# Retinal lipids in diabetic db/db versus lean db/m mice

Whole retinas from db/db mice were compared with retinas from lean db/m controls. db/db mice lack functional leptin receptor signalling and develop obesity and type 2 diabetes, and the retina is a tissue prone to diabetic microvascular damage. Lipids were measured by reversed-phase LC-MS in positive ion mode and named by sum composition.

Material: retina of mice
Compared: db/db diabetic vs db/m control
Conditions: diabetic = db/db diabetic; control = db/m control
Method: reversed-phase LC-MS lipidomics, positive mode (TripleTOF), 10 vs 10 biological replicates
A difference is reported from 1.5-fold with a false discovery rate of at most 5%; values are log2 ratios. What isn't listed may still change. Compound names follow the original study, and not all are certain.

Of 483 compounds tested, 4 were higher and 14 lower in “diabetic” than in “control”.

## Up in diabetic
MG 18:1: +0.7; PE 42:10: +0.6; PE P-36:3: +0.6; PC 40:6: +0.6.

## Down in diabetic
SM 43:2: -1.5; LPC 22:6: -1.1; PC 41:2: -1.1; LPC 22:5: -1.0; DG 36:5: -0.9; LPE 22:6: -0.7; DG 40:6: -0.7; SM 41:1: -0.7; LPC P-18:0: -0.7; PE P-36:2: -0.7; LPC 16:0: -0.6; LPC 20:4: -0.6.
LPC 16:1: -0.6; DG 38:6: -0.6.

A small number of lipids differ, and the differences are modest. Lysophospholipids with 22-carbon polyunsaturated chains (LPC 22:6, LPC 22:5, LPE 22:6) and several other lysophosphatidylcholines are among the lower species. The retina is rich in docosahexaenoic acid (22:6), which is concentrated in photoreceptor membranes.